## Serine/arginine repetitive matrix 2 (SRRM2), Sus scrofa

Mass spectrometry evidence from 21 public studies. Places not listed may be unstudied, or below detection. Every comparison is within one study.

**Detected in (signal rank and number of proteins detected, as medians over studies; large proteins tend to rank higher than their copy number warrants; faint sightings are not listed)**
  granulosa cells; #260 of 4300 (1 study)
  pancreatic ductal organoids; #710 of 8300 (1 study)
  anterior pituitary cells; #880 of 6400 (1 study)
  endometrium; #860 of 5100 (1 study)
  pancreas; #1000 of 6500 (2 studies, 960 to 1100)
  liver; #1000 of 5600 (1 study)
  left atrium; #1300 of 5200 (1 study)
  left ventricle; #1300 of 5000 (1 study)
  right ventricle; #1300 of 5000 (1 study)
  airway leukocytes; #900 of 2400 (1 study)
  right atrium; #1300 of 5200 (1 study)
  lung; #1400 of 4600 (1 study)
  ileum; #1300 of 3300 (1 study)
  lung lower lobe; #1400 of 3200 (1 study)
  IPEC-J2 cells (Sus scrofa with Salmonella enterica); #1100 of 2100 (1 study)
  IPEC-J2 cells; #1200 of 2000 (1 study)
  lung upper lobe; #1400 of 2900 (1 study)
  peripheral blood mononuclear cells; #1400 of 2800 (1 study)
  jejunum; #1600 of 3500 (1 study)
  pituitary gland; #2300 of 6400 (1 study)
  heart; #1400 of 2400 (1 study)
  longissimus dorsi muscle; #2100 of 5100 (1 study)
  cerebral cortex; #2100 of 4600 (1 study)
  lung; #2000 of 4200 (2 studies, 750 to 3300)
  cecum; #1900 of 3500 (1 study)
  heart left ventricle; #2000 of 3500 (1 study)
  proximal colon; #2000 of 3500 (1 study)
  skeletal muscle; #2000 of 3000 (1 study)
  caudate nucleus; #3000 of 5100 (1 study)

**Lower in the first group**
  longissimus dorsi muscle of large-body Lijiang pigs; 6 months vs 0 months old, large-body Lijiang pigs: 1.6× (n=3)
  longissimus dorsi muscle of small-body Lijiang pigs; 6 months vs 0 months old, small-body Lijiang pigs: 1.7× (n=3)